## Mus musculus Dap3, Small ribosomal subunit protein mS29 (entries 1 to 173 of 347)

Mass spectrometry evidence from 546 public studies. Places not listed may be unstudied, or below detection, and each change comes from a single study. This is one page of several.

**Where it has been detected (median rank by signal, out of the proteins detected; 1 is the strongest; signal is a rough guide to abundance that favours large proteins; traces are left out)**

* hepatoma cells | #630 of 8600 (1 study)
* CLU177 cells | #480 of 4100 (1 study)
* colon epithelium (Mus musculus with Citrobacter rodentium) | #780 of 6300 (1 study)
* intestinal epithelial cells | #960 of 7300 (1 study)
* Y1 cells | #760 of 3400 (1 study)
* KP-1 cells | #790 of 3600 (1 study)
* large intestine | #1100 of 7300 (1 study)
* KPK cells | #810 of 3700 (1 study)
* T cells | #1100 of 6100 (3 studies, 790 to 2500)
* hepatocytes | #1000 of 4900 (4 studies, 720 to 1600)
* gastruloids | #1000 of 5000 (1 study)
* heart left ventricle | #1000 of 4200 (5 studies, 1000 to 1100)
* mini-oocytes | #1200 of 6000 (1 study)
* spinal cord neural stem cells | #1200 of 5400 (1 study)
* right ventricle | #1100 of 4900 (3 studies, 1000 to 1400)
* muscle satellite cells | #840 of 2700 (1 study)
* Neuro-2a cells | #1200 of 5200 (4 studies, 880 to 1600)
* left ventricle | #1200 of 4800 (5 studies, 950 to 1500)
* LM3 cells | #1300 of 5800 (1 study)
* left atrium | #1200 of 5300 (2 studies, 1100 to 1300)
* iKras PDAC cells | #1300 of 5100 (1 study)
* mixed forebrain culture | #1000 of 3300 (1 study)
* N9 microglia | #1400 of 6300 (1 study)
* C2C12 cells | #1600 of 7200 (1 study)
* skeletal muscle fibers | #800 of 1800 (1 study)
* right atrium | #1400 of 5500 (2 studies, 1200 to 1600)
* NSC-34 cells | #1500 of 6300 (1 study)
* neuroblastoma tumor | #1800 of 8200 (2 studies, 1600 to 1900)
* mIMCD-3 cells | #1400 of 5100 (2 studies, 1200 to 1600)
* brown adipose tissue | #1300 of 4300 (11 studies, middle half 1100 to 1500)
* IMG microglial cells | #1700 of 7700 (2 studies, 1700 to 1800)
* spinal cord | #1400 of 5300 (2 studies, 880 to 2000)
* ML-1 cells | #1700 of 7000 (1 study)
* immortalized macrophages | #1400 of 4900 (1 study)
* kidney medullary cells | #1300 of 4200 (1 study)
* lymph node T cells | #1700 of 7000 (1 study)
* cardiomyocytes | #850 of 1800 (3 studies, 650 to 1200)
* kidney tubules | #1600 of 6100 (2 studies, 1500 to 1700)
* hippocampal neurons | #1800 of 7300 (2 studies, 1700 to 1800)
* preCFU-E bone marrow progenitors | #1400 of 4400 (1 study)
* B16-F10 cells | #1800 of 7400 (1 study)
* colon | #1800 of 7500 (5 studies, 990 to 3200)
* lung adenocarcinoma cells | #1600 of 5500 (1 study)
* aorta | #1400 of 4200 (2 studies, 620 to 2100)
* hematopoietic progenitor cells | #1700 of 6600 (1 study)
* Th2 cells | #1800 of 7200 (2 studies, 1500 to 2100)
* BV-2 cells | #1700 of 6100 (4 studies, 980 to 2000)
* heart | #1300 of 3900 (29 studies, middle half 1100 to 1800)
* spermatocytes | #1800 of 7000 (1 study)
* primary myoblasts | #1500 of 5000 (2 studies, 1000 to 2100)
* gonadal adipose tissue | #1800 of 6400 (1 study)
* head | #1700 of 5800 (1 study)
* blood progenitor cells | #2000 of 8300 (1 study)
* soleus muscle | #1600 of 4900 (4 studies, 1400 to 1700)
* kidney | #1600 of 4800 (24 studies, middle half 1300 to 1900)
* small cell lung cancer cells | #1700 of 5700 (1 study)
* cortical cultures | #1500 of 4200 (1 study)
* embryo | #1700 of 5700 (1 study)
* T-cell blasts | #1400 of 4100 (1 study)
* adipose tissue | #1800 of 6500 (1 study)
* primary neurons | #2200 of 9200 (1 study)
* Hepa 1-6 cells | #1800 of 6100 (2 studies, 1600 to 2000)
* MutuDC cells | #1900 of 6400 (1 study)
* reprogrammed hepatocytes | #1400 of 3800 (1 study)
* bone marrow | #1800 of 6200 (3 studies, 1600 to 3800)
* gastric epithelial cells | #1500 of 4400 (1 study)
* liver-recruited macrophages | #1600 of 4600 (1 study)
* LLC cells | #1700 of 5500 (1 study)
* Ba/F3 cells | #1700 of 4900 (3 studies, 1200 to 1800)
* J774A.1 cells | #1800 of 5900 (1 study)
* diaphragm | #1800 of 6100 (1 study)
* small intestine | #1800 of 6000 (2 studies, 1100 to 2500)
* somites | #2100 of 7500 (1 study)
* RAW264.7 cells | #1700 of 5300 (3 studies, 1500 to 2000)
* colon epithelial cells | #1600 of 4700 (5 studies, 910 to 2100)
* skeletal muscle | #1500 of 3700 (9 studies, middle half 1400 to 1700)
* Hoxb8 progenitor cells | #1700 of 4800 (1 study)
* activated B cells | #2200 of 7800 (2 studies, 1900 to 2400)
* embryonic fibroblasts | #1900 of 5900 (22 studies, middle half 1800 to 2100)
* small intestine epithelium | #1600 of 4200 (2 studies, 1300 to 2000)
* subcutaneous adipose tissue | #2300 of 8700 (1 study)
* Th17 cells | #1700 of 4600 (2 studies, 1600 to 1700)
* spermatogonia | #1900 of 5900 (2 studies, 1700 to 2200)
* fibroblasts | #2000 of 6400 (2 studies, 1400 to 2600)
* CD4+ T cells | #2100 of 7100 (7 studies, 2000 to 3200)
* embryonic stem cells | #1800 of 4900 (26 studies, middle half 1500 to 2100)
* intestinal organoids | #1700 of 4600 (3 studies, 1100 to 2300)
* retinal progenitor cells | #1700 of 4700 (1 study)
* BMA3.1A7 cells | #1900 of 5500 (1 study)
* jejunum | #2100 of 6700 (2 studies)
* cultured hippocampal neurons | #1700 of 4400 (1 study)
* immortalized bone marrow-derived macrophages | #1800 of 4800 (4 studies, 790 to 2200)
* osteoclasts | #1500 of 3400 (1 study)
* B16 cells | #1900 of 5600 (1 study)
* muscle-tendon junction | #1500 of 3400 (1 study)
* Purkinje cells | #1300 of 2600 (1 study)
* cardiac outflow tract | #2100 of 6200 (1 study)
* spinal cord stem cell cultures | #1800 of 4900 (1 study)
* anterior presomitic mesoderm | #2300 of 7500 (1 study)
* pancreatic cancer organoids | #1900 of 5100 (1 study)
* pluripotent stem cells | #2200 of 7000 (1 study)
* MEF cells | #1900 of 5100 (1 study)
* heart infarct border zone | #1400 of 2900 (1 study)
* Pfa1 embryonic fibroblasts | #1400 of 2800 (1 study)
* blastocyst | #1800 of 4400 (3 studies, 1700 to 2800)
* liver | #2000 of 5100 (74 studies, middle half 1600 to 2200)
* astrocytes | #2300 of 6800 (2 studies, 1500 to 3000)
* CD8+ T cells | #2200 of 6700 (12 studies, middle half 1800 to 2600)
* quadriceps muscle | #1800 of 4000 (3 studies, 1100 to 2700)
* Pfa1 cells | #1800 of 4100 (1 study)
* cecum | #1800 of 4200 (1 study)
* activated splenocytes | #2000 of 5000 (1 study)
* NIH-3T3 cells | #2000 of 5300 (6 studies, 1400 to 2800)
* visceral adipose tissue | #2600 of 8700 (1 study)
* pancreatic cancer cells | #2400 of 7100 (1 study)
* MH22a cells | #2300 of 6300 (1 study)
* cortical cultures (Mus musculus with Human alphaherpesvirus 1) | #1800 of 4100 (1 study)
* neural stem cells | #1700 of 3600 (4 studies, 870 to 3400)
* thymus | #2600 of 7800 (3 studies, 1400 to 3500)
* posterior presomitic mesoderm | #2500 of 7400 (1 study)
* muscle | #1700 of 3500 (2 studies, 1300 to 2200)
* distal colon | #2300 of 6000 (1 study)
* B cells | #2400 of 6800 (2 studies, 1800 to 3000)
* AML cells | #2200 of 5600 (1 study)
* CGR8 cells | #2300 of 6000 (1 study)
* podocytes | #2500 of 7400 (1 study)
* bone marrow-derived dendritic cells (Mus musculus with Murine coronavirus) | #1500 of 2600 (1 study)
* stomach | #2600 of 7700 (3 studies, 1400 to 3500)
* proximal colon | #2300 of 5900 (1 study)
* epididymal white adipose tissue | #2300 of 6200 (3 studies, 2000 to 3700)
* colon (Mus musculus with Citrobacter rodentium) | #2100 of 4700 (1 study)
* preMegE bone marrow progenitors | #2000 of 4200 (1 study)
* ileum | #2400 of 6100 (1 study)
* cytotoxic T cells | #2400 of 6600 (5 studies, 2200 to 2700)
* MIN6 cells | #2300 of 5600 (2 studies, 1400 to 3200)
* C2C12 myotubes | #2200 of 5300 (2 studies, 2100 to 2300)
* AML12 cells | #2000 of 4100 (3 studies, 1300 to 2200)
* lymph node fibroblastic reticular cells | #1600 of 2800 (1 study)
* MPC3 cells | #1600 of 2500 (1 study)
* spleen B cells | #2400 of 5900 (2 studies, 2300 to 2500)
* NCU10K cells | #1900 of 3600 (1 study)
* intestine | #2800 of 7600 (3 studies, 2200 to 4600)
* embryo head | #2800 of 7400 (1 study)
* dentate gyrus | #2200 of 4700 (1 study)
* gonadal white adipocytes | #2800 of 7600 (1 study)
* gastrocnemius muscle | #2100 of 4100 (3 studies, 1100 to 2400)
* bEnd.3 cells | #2400 of 5300 (2 studies, 2300 to 2500)
* primary hepatocytes | #2300 of 4900 (2 studies, 1900 to 2700)
* kidney glomerulus | #3100 of 8800 (1 study)
* bone marrow-derived dendritic cells | #1700 of 2600 (1 study)
* hypothalamus | #2600 of 6300 (5 studies, 2500 to 3300)
* tibialis anterior muscle | #1800 of 3000 (1 study)
* activated CD4+ T cells | #2300 of 4600 (2 studies, 2000 to 2500)
* E0771 cells | #2600 of 6000 (1 study)
* oocytes | #2300 of 4700 (2 studies, 2100 to 2500)
* forebrain | #2900 of 7600 (1 study)
* spleen | #2700 of 6600 (11 studies, middle half 2200 to 3400)
* cerebral cortex | #2700 of 6500 (10 studies, middle half 2500 to 3200)
* brainstem | #2400 of 5000 (2 studies, 1900 to 2800)
* ovary | #2800 of 6900 (2 studies, 2500 to 3100)
* full-grown oocytes | #2200 of 4200 (1 study)
* embryonic cerebral cortex | #2700 of 6200 (2 studies, 2600 to 2800)
* cortical neurons | #2600 of 5800 (6 studies, 1800 to 3200)
* prefrontal cortex | #2600 of 5600 (4 studies, 2300 to 3300)
* macrophages | #2600 of 5500 (2 studies, 2500 to 2600)
* pre-B cells | #2000 of 3100 (1 study)
* cortical astrocytes | #2900 of 6500 (1 study)
* testis | #3000 of 7200 (5 studies, 2300 to 4100)
* intestinal crypts | #2300 of 4100 (1 study)
* granulosa cells | #2000 of 3200 (1 study)
* hippocampus | #2700 of 5700 (18 studies, middle half 2300 to 3000)
* brain | #2800 of 5800 (30 studies, middle half 2300 to 3200)
* splenic red pulp macrophages | #2900 of 6400 (1 study)